**Uncharacterized protein (HSD17B10), Cavia porcellus**

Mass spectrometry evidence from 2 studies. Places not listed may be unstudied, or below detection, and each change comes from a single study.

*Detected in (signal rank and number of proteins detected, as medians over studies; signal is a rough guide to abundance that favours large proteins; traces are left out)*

* cochlea: rank 300 of 1300 (1 study)
* choroid: rank 1100 of 6700 (1 study)
* sclera: rank 1600 of 6100 (1 study)
* retina: rank 1700 of 6600 (1 study)